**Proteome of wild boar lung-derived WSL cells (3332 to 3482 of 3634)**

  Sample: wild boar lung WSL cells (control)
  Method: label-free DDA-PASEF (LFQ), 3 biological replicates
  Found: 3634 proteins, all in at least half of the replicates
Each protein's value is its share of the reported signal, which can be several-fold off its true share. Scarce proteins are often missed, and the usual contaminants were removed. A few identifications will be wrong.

3332. ENSSSCG00000002015 adaptor related protein complex 1 subunit gamma 2 - VGNC Symbol VGNC:85379 (ENSSSCP00000058154)  23 ppm
3333. ENSSSCG00000021464 sterol O-acyltransferase 1 - VGNC Symbol VGNC:93327 (ENSSSCP00000073550)  23 ppm, seen in 2 of 3
3334. ENSSSCG00000030493 UTP23 small subunit processome component - VGNC Symbol VGNC:94785 (ENSSSCP00000026123)  23 ppm
3335. ENSSSCG00000013744 tRNA methyltransferase 1 - VGNC Symbol VGNC:94441 (ENSSSCP00000014613)  23 ppm
3336. ENSSSCG00000031990 DIMT1 rRNA methyltransferase and ribosome maturation factor - VGNC Symbol VGNC:87303 (ENSSSCP00000039889)  23 ppm, seen in 2 of 3
3337. ENSSSCG00000035967 zinc finger CCCH-type containing 18 - VGNC Symbol VGNC:95095 (ENSSSCP00000060632)  23 ppm
3338. ENSSSCG00000037360 cystatin C - NCBI gene (formerly Entrezgene) 733672 (ENSSSCP00000053827)  23 ppm
3339. ENSSSCG00000029945 glycine C-acetyltransferase - VGNC Symbol VGNC:88378 (ENSSSCP00000063354)  23 ppm
3340. ENSSSCG00000037032 deoxyribonuclease 1 like 1 - NCBI gene (formerly Entrezgene) 654408 (ENSSSCP00000056134)  23 ppm, seen in 2 of 3
3341. ENSSSCG00000010212 of 1 Hsap:ankyrin 3 - HGNC:494 (ENSSSCP00000064142)  23 ppm
3342. ENSSSCG00000000841 adaptor protein phosphotyrosine interacting with PH domain and leucine zipper 2 - VGNC Symbol VGNC:85427 (ENSSSCP00000065718)  23 ppm
3343. ENSSSCG00000033954 of 2 Hsap:VPS33B late endosome and lysosome associated - HGNC:12712 (ENSSSCP00000072218)  23 ppm
3344. ENSSSCG00000035615 glutathione S-transferase kappa 1 - NCBI gene (formerly Entrezgene) 100521480 (ENSSSCP00000059923)  23 ppm
3345. ENSSSCG00000015714 coiled-coil domain containing 93 - VGNC Symbol VGNC:96095 (ENSSSCP00000016654)  23 ppm
3346. ENSSSCG00000012654 of 2 Hsap:UTP14A small subunit processome component - HGNC:10665 (ENSSSCP00000013453)  23 ppm
3347. ENSSSCG00000004857 ATPase phospholipid transporting 9B (putative) - VGNC Symbol VGNC:103037 (ENSSSCP00000005228)  23 ppm, seen in 2 of 3
3348. ENSSSCG00000027898 ATPase plasma membrane Ca2+ transporting 1 - VGNC Symbol VGNC:103219 (ENSSSCP00000059567)  23 ppm
3349. ENSSSCG00000009553 tubulin gamma complex associated protein 3 - VGNC Symbol VGNC:94585 (ENSSSCP00000010200)  23 ppm
3350. ENSSSCG00000040746 LDL receptor related protein 2 - HGNC:6694 (ENSSSCP00000049411)  23 ppm
3351. ENSSSCG00000015958 pyruvate dehydrogenase kinase 1 - VGNC Symbol VGNC:98180 (ENSSSCP00000064166)  22 ppm, seen in 2 of 3
3352. ENSSSCG00000038437 euchromatic histone lysine methyltransferase 1 - HGNC:24650 (ENSSSCP00000041555)  22 ppm
3353. Ras-related protein Rab-27A (RAB27A)  22 ppm
3354. ENSSSCG00000005621 cyclin dependent kinase 9 - VGNC Symbol VGNC:86508 (ENSSSCP00000006022)  22 ppm, seen in 2 of 3
3355. ENSSSCG00000035952 transforming growth factor beta 1 induced transcript 1 - VGNC Symbol VGNC:93929 (ENSSSCP00000039124)  22 ppm
3356. ENSSSCG00000022011 N-myc and STAT interactor - VGNC Symbol VGNC:96447 (ENSSSCP00000024750)  22 ppm
3357. ENSSSCG00000010894 tumor protein p53 binding protein 2 - VGNC Symbol VGNC:95553 (ENSSSCP00000011612)  22 ppm
3358. ENSSSCG00000009464 COMM domain containing 6 - NCBI gene (formerly Entrezgene) 100623421 (ENSSSCP00000010106)  22 ppm
3359. ENSSSCG00000002266 of 2 Hsap:chromodomain helicase DNA binding protein 2 - HGNC:1917 (ENSSSCP00000026791)  22 ppm, seen in 2 of 3
3360. ENSSSCG00000025599 FtsJ RNA 2-O-methyltransferase 1 - VGNC Symbol VGNC:88260 (ENSSSCP00000044023)  22 ppm
3361. ENSSSCG00000007931 glyoxylate reductase 1 homolog - VGNC Symbol VGNC:88505 (ENSSSCP00000069289)  22 ppm
3362. ENSSSCG00000032842 GIPC PDZ domain containing family member 1 - VGNC Symbol VGNC:88453 (ENSSSCP00000039966)  22 ppm
3363. Dynactin subunit 5 (DCTN5)  22 ppm, seen in 2 of 3
3364. ENSSSCG00000001773 transmembrane p24 trafficking protein 3 - VGNC Symbol VGNC:94055 (ENSSSCP00000001939)  22 ppm
3365. ENSSSCG00000041822 SWI/SNF related matrix associated actin dependent regulator of chromatin subfamily d member 2 - NCBI gene (formerly Entrezgene) 100512367 (ENSSSCP00000061103)  22 ppm
3366. ENSSSCG00000015695 RAB3 GTPase activating protein catalytic subunit 1 - VGNC Symbol VGNC:98267 (ENSSSCP00000016636)  22 ppm
3367. ENSSSCG00000036114 ribosomal protein L22 like 1 - HGNC:27610 (ENSSSCP00000043000)  22 ppm, seen in 2 of 3
3368. ENSSSCG00000008423 protein phosphatase 1 regulatory subunit 21 - VGNC Symbol VGNC:91729 (ENSSSCP00000060066)  22 ppm, seen in 2 of 3
3369. ENSSSCG00000009836 acyl-CoA dehydrogenase family member 10 - VGNC Symbol VGNC:84998 (ENSSSCP00000042634)  22 ppm
3370. ENSSSCG00000000890 NEDD1 gamma-tubulin ring complex targeting factor - VGNC Symbol VGNC:90665 (ENSSSCP00000000953)  21 ppm, seen in 2 of 3
3371. ENSSSCG00000010929 cytochrome b5 reductase 1 - VGNC Symbol VGNC:95584 (ENSSSCP00000036198)  21 ppm
3372. ENSSSCG00000006538 flavin adenine dinucleotide synthetase 1 - HGNC:24671 (ENSSSCP00000059315)  21 ppm
3373. ENSSSCG00000022656 serum response factor binding protein 1 - VGNC Symbol VGNC:93453 (ENSSSCP00000032724)  21 ppm
3374. ENSSSCG00000005227 pumilio RNA binding family member 3 - VGNC Symbol VGNC:92003 (ENSSSCP00000005619)  21 ppm
3375. ENSSSCG00000028317 Rho guanine nucleotide exchange factor 28 - VGNC Symbol VGNC:85495 (ENSSSCP00000027075)  21 ppm
3376. ENSSSCG00000015908 tetratricopeptide repeat domain 21B - VGNC Symbol VGNC:96098 (ENSSSCP00000043985)  21 ppm
3377. ENSSSCG00000001056 RAN binding protein 9 - VGNC Symbol VGNC:92082 (ENSSSCP00000001127)  21 ppm
3378. ENSSSCG00000031572 mitochondrial fission factor - NCBI gene (formerly Entrezgene) 100513442 (ENSSSCP00000074464)  21 ppm, seen in 2 of 3
3379. ENSSSCG00000007986 NME/NM23 nucleoside diphosphate kinase 4 - VGNC Symbol VGNC:90792 (ENSSSCP00000067115)  21 ppm
3380. ENSSSCG00000024453 Raf-1 proto-oncogene serine/threonine kinase - HGNC:9829 (ENSSSCP00000022670)  21 ppm, seen in 2 of 3
3381. ENSSSCG00000006701 chromodomain helicase DNA binding protein 1 like - VGNC Symbol VGNC:86630 (ENSSSCP00000065039)  21 ppm, seen in 2 of 3
3382. ENSSSCG00000003690 DLG associated protein 1 - VGNC Symbol VGNC:87330 (ENSSSCP00000003996)  21 ppm
3383. ENSSSCG00000008902 phosphoribosyl pyrophosphate amidotransferase - VGNC Symbol VGNC:91687 (ENSSSCP00000009497)  21 ppm
3384. ENSSSCG00000016658 anillin actin binding protein - VGNC Symbol VGNC:85353 (ENSSSCP00000034055)  21 ppm
3385. ENSSSCG00000012893 unc-93 homolog B1 TLR signaling regulator - VGNC Symbol VGNC:94712 (ENSSSCP00000062944)  21 ppm
3386. ENSSSCG00000030291 regulation of nuclear pre-mRNA domain containing 2 - VGNC Symbol VGNC:92436 (ENSSSCP00000038612)  21 ppm
3387. ENSSSCG00000002127 chromodomain helicase DNA binding protein 8 - VGNC Symbol VGNC:86634 (ENSSSCP00000057845)  21 ppm
3388. ENSSSCG00000013244 protein kinase C and casein kinase substrate in neurons 3 - VGNC Symbol VGNC:91144 (ENSSSCP00000058672)  21 ppm
3389. ENSSSCG00000007249 nucleolar protein 4 like - HGNC:16106 (ENSSSCP00000050209)  21 ppm, seen in 2 of 3
3390. ENSSSCG00000001907 ubiquitin like 7 - VGNC Symbol VGNC:94661 (ENSSSCP00000002086)  21 ppm
3391. ENSSSCG00000004306 origin recognition complex subunit 3 - VGNC Symbol VGNC:91061 (ENSSSCP00000058251)  21 ppm
3392. ENSSSCG00000023269 exocyst complex component 1 - VGNC Symbol VGNC:97992 (ENSSSCP00000065531)  21 ppm
3393. ENSSSCG00000002972 descr. not available (ENSSSCP00000003215)  21 ppm
3394. ENSSSCG00000010258 apoptosis inducing factor mitochondria associated 2 - VGNC Symbol VGNC:85199 (ENSSSCP00000057173)  20 ppm
3395. ENSSSCG00000011477 acyl-CoA oxidase 2 - VGNC Symbol VGNC:85021 (ENSSSCP00000043411)  20 ppm
3396. ENSSSCG00000008785 family with sequence similarity 114 member A1 - VGNC Symbol VGNC:87890 (ENSSSCP00000066012)  20 ppm
3397. ENSSSCG00000011602 XPC complex subunit DNA damage recognition and repair factor - VGNC Symbol VGNC:94999 (ENSSSCP00000012366)  20 ppm
3398. ENSSSCG00000023434 protein phosphatase Mg2+/Mn2+ dependent 1L - VGNC Symbol VGNC:91711 (ENSSSCP00000071459)  20 ppm
3399. ENSSSCG00000009773 Rab interacting lysosomal protein like 1 - VGNC Symbol VGNC:92304 (ENSSSCP00000010436)  20 ppm
3400. ENSSSCG00000004104 katanin catalytic subunit A1 - VGNC Symbol VGNC:89309 (ENSSSCP00000004437)  20 ppm, seen in 2 of 3
3401. ENSSSCG00000004460 inhibitor of Bruton tyrosine kinase - VGNC Symbol VGNC:89017 (ENSSSCP00000047270)  20 ppm
3402. ENSSSCG00000009988 THO complex 5 - HGNC:19074 (ENSSSCP00000044909)  20 ppm
3403. ENSSSCG00000001925 ADP dependent glucokinase - VGNC Symbol VGNC:85150 (ENSSSCP00000062387)  20 ppm, seen in 2 of 3
3404. ENSSSCG00000035318 nucleoporin 58 - HGNC:20261 (ENSSSCP00000069178)  20 ppm
3405. ENSSSCG00000023409 TIA1 cytotoxic granule associated RNA binding protein - VGNC Symbol VGNC:93975 (ENSSSCP00000026866)  20 ppm
3406. ENSSSCG00000008305 SMYD family member 5 - VGNC Symbol VGNC:93275 (ENSSSCP00000051282)  20 ppm
3407. ENSSSCG00000002470 DEAD-box helicase 24 - VGNC Symbol VGNC:87216 (ENSSSCP00000002673)  20 ppm, seen in 2 of 3
3408. ENSSSCG00000012855 solute carrier family 22 member 18 - VGNC Symbol VGNC:92978 (ENSSSCP00000064134)  20 ppm
3409. ENSSSCG00000012621 ubiquitin conjugating enzyme E2 A - VGNC Symbol VGNC:94639 (ENSSSCP00000013419)  20 ppm, seen in 2 of 3
3410. ENSSSCG00000021380 descr. not available (ENSSSCP00000026521)  20 ppm
3411. ENSSSCG00000028048 Rho guanine nucleotide exchange factor 15 - VGNC Symbol VGNC:85489 (ENSSSCP00000025966)  20 ppm
3412. ENSSSCG00000012955 kinesin light chain 2 - VGNC Symbol VGNC:89486 (ENSSSCP00000060532)  20 ppm
3413. ENSSSCG00000010105 sphingomyelin phosphodiesterase 4 - VGNC Symbol VGNC:93264 (ENSSSCP00000047687)  20 ppm, seen in 2 of 3
3414. ENSSSCG00000023677 charged multivesicular body protein 1A - VGNC Symbol VGNC:86648 (ENSSSCP00000027688)  20 ppm, seen in 2 of 3
3415. ENSSSCG00000003854 enoyl-CoA hydratase domain containing 2 - VGNC Symbol VGNC:97025 (ENSSSCP00000073798)  20 ppm
3416. ENSSSCG00000033374 mitochondrial ribosomal protein L20 - VGNC Symbol VGNC:90356 (ENSSSCP00000035117)  20 ppm
3417. ENSSSCG00000032674 transcription elongation factor A3 - VGNC Symbol VGNC:93812 (ENSSSCP00000059943)  20 ppm
3418. ENSSSCG00000012309 shroom family member 4 - VGNC Symbol VGNC:92861 (ENSSSCP00000025367)  20 ppm
3419. ENSSSCG00000005787 CTD phosphatase subunit 1 - VGNC Symbol VGNC:87058 (ENSSSCP00000006201)  20 ppm
3420. ENSSSCG00000038806 AXL receptor tyrosine kinase - VGNC Symbol VGNC:85709 (ENSSSCP00000040704)  20 ppm
3421. ENSSSCG00000007247 kinesin family member 3B - VGNC Symbol VGNC:96392 (ENSSSCP00000066254)  20 ppm
3422. ENSSSCG00000009658 BCL2 interacting protein 3 like - VGNC Symbol VGNC:85856 (ENSSSCP00000045770)  20 ppm
3423. ENSSSCG00000022993 TBC1 domain family member 8B - VGNC Symbol VGNC:93780 (ENSSSCP00000028802)  19 ppm
3424. ENSSSCG00000009384 integrator complex subunit 6 - VGNC Symbol VGNC:89166 (ENSSSCP00000045207)  19 ppm
3425. ENSSSCG00000022774 NOP53 ribosome biosis factor - VGNC Symbol VGNC:90821 (ENSSSCP00000028183)  19 ppm
3426. ENSSSCG00000013756 methylthioribose-1-phosphate isomerase 1 - VGNC Symbol VGNC:90343 (ENSSSCP00000014625)  19 ppm
3427. ENSSSCG00000010160 TAR (HIV-1) RNA binding protein 1 - HGNC:11568 (ENSSSCP00000048976)  19 ppm, seen in 2 of 3
3428. ENSSSCG00000014540 ferritin heavy chain 1 - NCBI gene (formerly Entrezgene) 397030 (ENSSSCP00000044712)  19 ppm
3429. ENSSSCG00000016985 BCL2 interacting protein 1 - VGNC Symbol VGNC:85853 (ENSSSCP00000017995)  19 ppm
3430. ENSSSCG00000008143 UDP-glucuronate decarboxylase 1 - VGNC Symbol VGNC:94791 (ENSSSCP00000061170)  19 ppm
3431. ENSSSCG00000007874 ATP binding cassette subfamily C member 1 - VGNC Symbol VGNC:84952 (ENSSSCP00000051623)  19 ppm, seen in 2 of 3
3432. ENSSSCG00000031288 of 2 Hsap:CLN5 intracellular trafficking protein - HGNC:2076 (ENSSSCP00000051216)  19 ppm, seen in 2 of 3
3433. ENSSSCG00000017526 COPI coat complex subunit zeta 2 - VGNC Symbol VGNC:86904 (ENSSSCP00000059404)  19 ppm
3434. ENSSSCG00000015861 WD repeat domain 33 - VGNC Symbol VGNC:96097 (ENSSSCP00000019789)  19 ppm
3435. ENSSSCG00000009522 propionyl-CoA carboxylase subunit alpha - VGNC Symbol VGNC:91209 (ENSSSCP00000059078)  19 ppm, seen in 2 of 3
3436. ENSSSCG00000003393 transmembrane protein 201 - VGNC Symbol VGNC:94131 (ENSSSCP00000062363)  19 ppm
3437. ENSSSCG00000035741 torsin 1A interacting protein 2 - VGNC Symbol VGNC:94318 (ENSSSCP00000043037)  19 ppm
3438. ENSSSCG00000013650 of 2 Hsap:ribonucleoprotein PTB binding 1 - HGNC:30296 (ENSSSCP00000014510)  19 ppm
3439. ENSSSCG00000002276 pleckstrin homology and RhoGEF domain containing G3 - VGNC Symbol VGNC:91544 (ENSSSCP00000059211)  19 ppm, seen in 2 of 3
3440. ENSSSCG00000035393 serum amyloid A like 1 - HGNC:25158 (ENSSSCP00000038673)  19 ppm
3441. ENSSSCG00000003326 paternally expressed 3 - VGNC Symbol VGNC:98530 (ENSSSCP00000035607)  19 ppm, seen in 2 of 3
3442. ENSSSCG00000021898 ASH2 like histone lysine methyltransferase complex subunit - VGNC Symbol VGNC:96426 (ENSSSCP00000019990)  19 ppm, seen in 2 of 3
3443. ENSSSCG00000030443 integrator complex subunit 13 - VGNC Symbol VGNC:89160 (ENSSSCP00000042641)  19 ppm
3444. ENSSSCG00000010136 tRNA methyltransferase 2 homolog A - VGNC Symbol VGNC:94448 (ENSSSCP00000010809)  19 ppm
3445. ENSSSCG00000014061 THO complex 3 - VGNC Symbol VGNC:93958 (ENSSSCP00000014952)  19 ppm
3446. ENSSSCG00000009758 DEAH-box helicase 37 - VGNC Symbol VGNC:87293 (ENSSSCP00000010420)  19 ppm
3447. ENSSSCG00000038873 sarcolemma associated protein - VGNC Symbol VGNC:93212 (ENSSSCP00000049903)  19 ppm
3448. ENSSSCG00000010146 galectin 8 - VGNC Symbol VGNC:89697 (ENSSSCP00000058545)  19 ppm, seen in 2 of 3
3449. ENSSSCG00000010052 BCR activator of RhoGEF and GTPase - HGNC:1014 (ENSSSCP00000010725)  18 ppm
3450. ENSSSCG00000005917 heat shock transcription factor 1 - VGNC Symbol VGNC:88993 (ENSSSCP00000006326)  18 ppm, seen in 2 of 3
3451. ENSSSCG00000033089 descr. not available (ENSSSCP00000015547)  18 ppm, seen in 2 of 3
3452. ENSSSCG00000031433 cytochrome c oxidase copper chaperone COX11 - VGNC Symbol VGNC:97939 (ENSSSCP00000018657)  18 ppm, seen in 2 of 3
3453. ENSSSCG00000007317 DLG associated protein 4 - VGNC Symbol VGNC:96043 (ENSSSCP00000065974)  18 ppm, seen in 2 of 3
3454. ENSSSCG00000004899 RAB11 binding and LisH domain coiled-coil and HEAT repeat containing - VGNC Symbol VGNC:92205 (ENSSSCP00000044051)  18 ppm, seen in 2 of 3
3455. ENSSSCG00000005934 trafficking protein particle complex 9 - VGNC Symbol VGNC:94380 (ENSSSCP00000006343)  18 ppm
3456. ENSSSCG00000010525 phosphatidylinositol 4-kinase type 2 alpha - HGNC:30031 (ENSSSCP00000011214)  18 ppm, seen in 2 of 3
3457. ENSSSCG00000013523 scaffold attachment factor B2 - VGNC Symbol VGNC:92560 (ENSSSCP00000033754)  18 ppm, seen in 2 of 3
3458. ENSSSCG00000023719 intraflagellar transport 20 - VGNC Symbol VGNC:99005 (ENSSSCP00000024425)  18 ppm, seen in 2 of 3
3459. ENSSSCG00000006089 phosphatidylserine synthase 1 - VGNC Symbol VGNC:91945 (ENSSSCP00000041636)  18 ppm, seen in 2 of 3
3460. ENSSSCG00000040449 abhydrolase domain containing 12 lysophospholipase - VGNC Symbol VGNC:95682 (ENSSSCP00000023095)  18 ppm
3461. ENSSSCG00000033703 FAM111 trypsin like peptidase A - VGNC Symbol VGNC:87888 (ENSSSCP00000037524)  18 ppm
3462. ENSSSCG00000020743 RAB GTPase activating protein 1 - HGNC:17155 (ENSSSCP00000026557)  18 ppm
3463. ENSSSCG00000031557 coiled-coil-helix-coiled-coil-helix domain containing 6 - VGNC Symbol VGNC:86628 (ENSSSCP00000040097)  18 ppm, seen in 2 of 3
3464. ENSSSCG00000014076 family with sequence similarity 169 member A - VGNC Symbol VGNC:87927 (ENSSSCP00000033908)  18 ppm
3465. ENSSSCG00000028406 focadhesin - VGNC Symbol VGNC:88189 (ENSSSCP00000050997)  18 ppm, seen in 2 of 3
3466. ENSSSCG00000026663 D-aminoacyl-tRNA deacylase 2 - VGNC Symbol VGNC:97970 (ENSSSCP00000027670)  18 ppm
3467. ENSSSCG00000039650 phosphate cytidylyltransferase 2 ethanolamine - VGNC Symbol VGNC:91238 (ENSSSCP00000051716)  18 ppm, seen in 2 of 3
3468. ENSSSCG00000009828 protein phosphatase 1 catalytic subunit gamma - VGNC Symbol VGNC:91716 (ENSSSCP00000040461)  18 ppm, seen in 2 of 3
3469. ENSSSCG00000007031 DNA polymerase beta - HGNC:9174 (ENSSSCP00000033286)  17 ppm
3470. ENSSSCG00000039144 of 1 Hsap:dehydrogenase/reductase X-linked - HGNC:18399 (ENSSSCP00000039199)  17 ppm
3471. ENSSSCG00000009084 spermatosis associated 5 - VGNC Symbol VGNC:93385 (ENSSSCP00000009693)  17 ppm
3472. ENSSSCG00000007544 Sad1 and UNC84 domain containing 1 - VGNC Symbol VGNC:93618 (ENSSSCP00000044668)  17 ppm, seen in 2 of 3
3473. ENSSSCG00000007947 presequence translocase associated motor 16 - HGNC:29679 (ENSSSCP00000008486)  17 ppm, seen in 2 of 3
3474. ENSSSCG00000007815 ral transcription factor IIIC subunit 1 - VGNC Symbol VGNC:88738 (ENSSSCP00000068141)  17 ppm, seen in 2 of 3
3475. ENSSSCG00000000003 tetratricopeptide repeat domain 38 - VGNC Symbol VGNC:94550 (ENSSSCP00000043228)  17 ppm
3476. ENSSSCG00000045512 EEF1A lysine methyltransferase 4 - HGNC:53611 (ENSSSCP00000050784)  17 ppm
3477. ENSSSCG00000029652 transmembrane BAX inhibitor motif containing 6 - VGNC Symbol VGNC:98374 (ENSSSCP00000071847)  17 ppm
3478. ENSSSCG00000038442 trimethyllysine hydroxylase epsilon - VGNC Symbol VGNC:94226 (ENSSSCP00000055556)  17 ppm, seen in 2 of 3
3479. ENSSSCG00000013118 mitochondrial ribosomal protein L16 - VGNC Symbol VGNC:90353 (ENSSSCP00000013952)  17 ppm, seen in 2 of 3
3480. ENSSSCG00000014882 remodeling and spacing factor 1 - VGNC Symbol VGNC:92476 (ENSSSCP00000015802)  17 ppm
3481. ENSSSCG00000008138 GRIP and coiled-coil domain containing 2 - VGNC Symbol VGNC:88380 (ENSSSCP00000008689)  17 ppm
3482. ENSSSCG00000010479 retinol binding protein 4 - VGNC Symbol VGNC:92164 (ENSSSCP00000011168)  17 ppm